Ldaf1 – Lipid droplet assembly factor 1 in Rattus norvegicus

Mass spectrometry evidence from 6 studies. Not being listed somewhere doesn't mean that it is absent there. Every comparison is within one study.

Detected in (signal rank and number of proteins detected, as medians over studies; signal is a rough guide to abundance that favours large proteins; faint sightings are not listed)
- heart — #2400 of 4400 (4 studies, 1200 to 3600)
- INS-1E cells — #6800 of 10000 (1 study)

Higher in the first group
- primary cells from DMBA-induced mammary tumours of female Wistar rats, expanded in culture | 3D spheroid culture vs 2D monolayer culture | 1.7× (n=5)